== Rab30, Ras-related protein Rab-30 in Drosophila melanogaster ==

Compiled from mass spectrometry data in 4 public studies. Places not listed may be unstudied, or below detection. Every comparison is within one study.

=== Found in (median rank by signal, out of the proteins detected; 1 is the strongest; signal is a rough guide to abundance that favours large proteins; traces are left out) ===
S2R+ cells; no. 2300 of 4200 (1 study)
testis; no. 3600 of 5700 (1 study)

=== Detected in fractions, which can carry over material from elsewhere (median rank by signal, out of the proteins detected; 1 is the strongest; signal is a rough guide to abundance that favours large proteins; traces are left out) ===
S2 cells, lipid droplets; no. 1200 of 4100 (1 study)

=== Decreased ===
P. entomophila infection (16 h) vs uninfected — dissected guts of adult female Drosophila melanogaster — 1.5x (n=5)